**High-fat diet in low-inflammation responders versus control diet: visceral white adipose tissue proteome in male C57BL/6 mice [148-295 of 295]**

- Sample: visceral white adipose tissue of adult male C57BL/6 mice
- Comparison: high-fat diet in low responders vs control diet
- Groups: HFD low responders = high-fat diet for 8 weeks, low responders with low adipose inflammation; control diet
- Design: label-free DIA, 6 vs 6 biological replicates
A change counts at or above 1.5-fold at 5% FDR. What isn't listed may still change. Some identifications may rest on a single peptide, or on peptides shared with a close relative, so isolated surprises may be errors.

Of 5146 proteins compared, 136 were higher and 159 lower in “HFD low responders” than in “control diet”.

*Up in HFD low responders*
gene	protein_name	fold_change	consistent_replicates
Rpl13a	Large ribosomal subunit protein uL13	1.8-fold	6/6
Anxa1	Annexin A1	1.8-fold	6/6
Itgb2	Integrin beta-2	1.8-fold	6/6
Cd68	Macrosialin	1.8-fold	6/6
Dhcr24	Delta(24)-sterol reductase	1.8-fold	6/6
Pltp	Phospholipid transfer protein	1.8-fold	6/6
Prxl2b	Prostamide/prostaglandin F synthase	1.8-fold	6/6
Colgalt1	Procollagen galactosyltransferase 1	1.8-fold	6/6
Iqsec1	IQ motif and SEC7 domain-containing protein 1	1.8-fold	6/6
Tmem135	Transmembrane protein 135	1.7-fold	6/6
Becn1	Beclin-1	1.7-fold	6/6
Cyria	CYFIP-related Rac1 interactor A	1.7-fold	6/6
Gmfb	Glia maturation factor beta	1.7-fold	6/6
Irgq	Immunity-related GTPase family Q protein	1.7-fold	6/6
Plcb1	1-phosphatidylinositol 4,5-bisphosphate phosphodiesterase beta-1	1.7-fold	6/6
Ier3ip1	Immediate early response 3-interacting protein 1	1.7-fold	6/6
Rpl34	Large ribosomal subunit protein eL34	1.7-fold	6/6
Yipf5	Protein YIPF5	1.7-fold	6/6
Fermt3	Fermitin family homolog 3	1.7-fold	6/6
Atp6v1b2	V-type proton ATPase subunit B, brain isoform	1.7-fold	6/6
Rwdd4	RWD domain-containing protein 4	1.6-fold	6/6
Flii	Protein flightless-1 homolog	1.6-fold	6/6
Rela	Transcription factor p65	1.6-fold	6/6
Fmr1	Fragile X messenger ribonucleoprotein 1	1.6-fold	6/6
Cyp4v2	Cytochrome P450 4V2	1.6-fold	6/6
Inf2	Inverted formin-2	1.6-fold	6/6
Sbds	Ribosome maturation protein SBDS	1.6-fold	6/6
Serpinf1	Pigment epithelium-derived factor	1.6-fold	6/6
Gnpat	Dihydroxyacetone phosphate acyltransferase	1.6-fold	6/6
Sparc	SPARC	1.6-fold	6/6
Tigar	Fructose-2,6-bisphosphatase TIGAR	1.6-fold	6/6
Gpx7	Glutathione peroxidase 7	1.6-fold	6/6
Ctps1	CTP synthase 1	1.6-fold	6/6
Ctsd	Cathepsin D	1.6-fold	6/6
Igfals	Insulin-like growth factor-binding protein complex acid labile subunit	1.6-fold	6/6
Hm13	Signal peptide peptidase	1.6-fold	6/6
Dst	Dystonin	1.6-fold	6/6
Clic4	Chloride intracellular channel protein 4	1.6-fold	6/6
Prune1	Exopolyphosphatase PRUNE1	1.6-fold	6/6
Map3k19	Mitogen-activated protein kinase kinase kinase 19	1.6-fold	6/6
Niban2	Protein Niban 2	1.6-fold	6/6
Ptgr1	Prostaglandin reductase 1	1.6-fold	6/6
Iqgap1	Ras GTPase-activating-like protein IQGAP1	1.6-fold	6/6
Rpl6	Large ribosomal subunit protein eL6	1.6-fold	6/6
Gpam	Glycerol-3-phosphate acyltransferase 1, mitochondrial	1.6-fold	6/6
Lpin1	Phosphatidate phosphatase LPIN1	1.6-fold	6/6
Rabggta	Geranylgeranyl transferase type-2 subunit alpha	1.6-fold	6/6
Ehbp1l1	EH domain-binding protein 1-like protein 1	1.5-fold	6/6
Atp6v1c1	V-type proton ATPase subunit C 1	1.5-fold	6/6
Nln	Neurolysin, mitochondrial	1.5-fold	6/6
Sec24a	Protein transport protein Sec24A	1.5-fold	6/6
Bzw1	eIF5-mimic protein 2	1.5-fold	6/6
Wipi1	WD repeat domain phosphoinositide-interacting protein 1	1.5-fold	6/6
Cmpk1	UMP-CMP kinase	1.5-fold	6/6
Prdx5	Peroxiredoxin-5, mitochondrial	1.5-fold	6/6
Cstb	Cystatin-B	1.5-fold	6/6
Ufm1	Ubiquitin-fold modifier 1	1.5-fold	6/6
Usp8	Ubiquitin carboxyl-terminal hydrolase 8	1.5-fold	6/6
Vps18	Vacuolar protein sorting-associated protein 18 homolog	1.5-fold	6/6

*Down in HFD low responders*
gene	protein	fold_change	consistent_replicates
Aoc3	Amine oxidase [copper-containing] 3	1.9-fold	6/6
Nherf1	Na(+)/H(+) exchange regulatory cofactor NHE-RF1	1.9-fold	6/6
Ndufa10	NADH dehydrogenase [ubiquinone] 1 alpha subcomplex subunit 10, mitochondrial	1.9-fold	6/6
Hacd3	Very-long-chain (3R)-3-hydroxyacyl-CoA dehydratase 3	1.9-fold	6/6
Ndrg1	Protein NDRG1	1.9-fold	6/6
Kdsr	3-ketodihydrosphingosine reductase	1.9-fold	6/6
Sqor	Sulfide:quinone oxidoreductase, mitochondrial	1.9-fold	6/6
Adissp	Adipose-secreted signaling protein	1.8-fold	6/6
Atp2b1	Plasma membrane calcium-transporting ATPase 1	1.8-fold	6/6
Fdx1	Adrenodoxin, mitochondrial	1.8-fold	6/6
Atp5f1d	ATP synthase F(1) complex subunit delta, mitochondrial	1.8-fold	6/6
Sdr39u1	Epimerase family protein SDR39U1	1.8-fold	6/6
Hnrnpa0	Heterogeneous nuclear ribonucleoprotein A0	1.8-fold	6/6
Frmpd1	FERM and PDZ domain-containing protein 1	1.8-fold	5/5
Echdc2	Enoyl-CoA hydratase domain-containing protein 2, mitochondrial	1.8-fold	6/6
Enpp4	Bis(5'-adenosyl)-triphosphatase enpp4	1.8-fold	6/6
Cmtm4	CKLF-like MARVEL transmembrane domain-containing protein 4	1.8-fold	5/5
Leprot	Leptin receptor gene-related protein	1.8-fold	6/6
Gnb1	Guanine nucleotide-binding protein G(I)/G(S)/G(T) subunit beta-1	1.8-fold	6/6
Septin6	Septin-6	1.8-fold	5/5
Ano6	Anoctamin-6	1.8-fold	6/6
Ppm1b	Protein phosphatase 1B	1.8-fold	6/6
Bsg	Basigin	1.8-fold	6/6
Oplah	5-oxoprolinase	1.8-fold	6/6
Alad	Delta-aminolevulinic acid dehydratase	1.8-fold	6/6
Slc2a4	Solute carrier family 2, facilitated glucose transporter member 4	1.8-fold	6/6
Aldh2	Aldehyde dehydrogenase, mitochondrial	1.7-fold	6/6
Cd36	Platelet glycoprotein 4	1.7-fold	6/6
Pycr3	Pyrroline-5-carboxylate reductase 3	1.7-fold	6/6
Eepd1	Endonuclease/exonuclease/phosphatase family domain-containing protein 1	1.7-fold	5/6
Slc44a1	Choline transporter-like protein 1	1.7-fold	6/6
Tns3	Tensin-3	1.7-fold	6/6
Aldh1a2	Retinal dehydrogenase 2	1.7-fold	6/6
Ranbp2	E3 SUMO-protein ligase RanBP2	1.7-fold	6/6
Fmo5	Flavin-containing monooxygenase 5	1.7-fold	6/6
Amy1	Alpha-amylase 1	1.7-fold	6/6
Gnai1	Guanine nucleotide-binding protein G(i) subunit alpha-1	1.7-fold	6/6
Hsd17b8	(3R)-3-hydroxyacyl-CoA dehydrogenase	1.7-fold	6/6
Galk1	Galactokinase	1.7-fold	6/6
Mgst3	Glutathione S-transferase 3, mitochondrial	1.7-fold	6/6
Gstt3	Glutathione S-transferase theta-3	1.7-fold	6/6
Rap2b	Ras-related protein Rap-2b	1.7-fold	6/6
Igsf8	Immunoglobulin superfamily member 8	1.7-fold	6/6
Papss1	Bifunctional 3'-phosphoadenosine 5'-phosphosulfate synthase 1	1.7-fold	6/6
Samm50	Sorting and assembly machinery component 50 homolog	1.7-fold	6/6
Fkbp4	Peptidyl-prolyl cis-trans isomerase FKBP4	1.7-fold	6/6
Aldh7a1	Alpha-aminoadipic semialdehyde dehydrogenase	1.7-fold	6/6
Eci2	Enoyl-CoA delta isomerase 2	1.7-fold	6/6
Tmem120b	Transmembrane protein 120B	1.7-fold	6/6
Cdkn1b	Cyclin-dependent kinase inhibitor 1B	1.7-fold	6/6
Ndufv1	NADH dehydrogenase [ubiquinone] flavoprotein 1, mitochondrial	1.7-fold	6/6
Aco1	Cytoplasmic aconitate hydratase	1.7-fold	6/6
Gbe1	1,4-alpha-glucan-branching enzyme	1.6-fold	6/6
Acadsb	Short/branched chain specific acyl-CoA dehydrogenase, mitochondrial	1.6-fold	6/6
Ptgr3	Prostaglandin reductase-3	1.6-fold	6/6
Adh1	Alcohol dehydrogenase 1	1.6-fold	6/6
Tmx1	Thioredoxin-related transmembrane protein 1	1.6-fold	6/6
Rras	Ras-related protein R-Ras	1.6-fold	6/6
Fahd2a	Oxaloacetate tautomerase Fahd2a, mitochondrial	1.6-fold	6/6
Ogfod3	2-oxoglutarate and iron-dependent oxygenase domain-containing protein 3	1.6-fold	6/6
Aifm1	Apoptosis-inducing factor 1, mitochondrial	1.6-fold	6/6
Steap4	Metalloreductase STEAP4	1.6-fold	6/6
Srsf1	Serine/arginine-rich splicing factor 1	1.6-fold	6/6
Acad8	Isobutyryl-CoA dehydrogenase, mitochondrial	1.6-fold	6/6
Nit2	Omega-amidase NIT2	1.6-fold	6/6
Dad1	Dolichyl-diphosphooligosaccharide--protein glycosyltransferase subunit DAD1	1.6-fold	6/6
Bcat2	Branched-chain-amino-acid aminotransferase, mitochondrial	1.6-fold	6/6
Bmp1	Bone morphogenetic protein 1	1.6-fold	4/4
Lgals12	Galectin-12	1.6-fold	6/6
Adhfe1	Hydroxyacid-oxoacid transhydrogenase, mitochondrial	1.6-fold	6/6
Iah1	Isoamyl acetate-hydrolyzing esterase 1 homolog	1.6-fold	6/6
Q8VE95	UPF0598 protein C8orf82 homolog	1.6-fold	6/6
Mtx1	Metaxin-1	1.5-fold	6/6
Mccc1	Methylcrotonoyl-CoA carboxylase subunit alpha, mitochondrial	1.5-fold	6/6
Ldhb	L-lactate dehydrogenase B chain	1.5-fold	6/6
Nlrx1	NLR family member X1	1.5-fold	6/6
Pdhb	Pyruvate dehydrogenase E1 component subunit beta, mitochondrial	1.5-fold	6/6
Asns	Asparagine synthetase [glutamine-hydrolyzing]	1.5-fold	6/6
Hnrnpa2b1	Heterogeneous nuclear ribonucleoproteins A2/B1	1.5-fold	6/6
Sort1	Sortilin	1.5-fold	5/6
Adh5	Alcohol dehydrogenase class-3	1.5-fold	6/6
Dbt	Lipoamide acyltransferase component of branched-chain alpha-keto acid dehydrogenase complex, mitochondrial	1.5-fold	6/6
Lgsn	Lengsin	1.5-fold	6/6
Tufm	Elongation factor Tu, mitochondrial	1.5-fold	6/6
Fh	Fumarate hydratase, mitochondrial	1.5-fold	6/6
Tuba4a	Tubulin alpha-4A chain	1.5-fold	6/6
Aamdc	Mth938 domain-containing protein	1.5-fold	6/6
Ndufa9	NADH dehydrogenase [ubiquinone] 1 alpha subcomplex subunit 9, mitochondrial	1.5-fold	6/6
Ptpra	Receptor-type tyrosine-protein phosphatase alpha	1.5-fold	6/6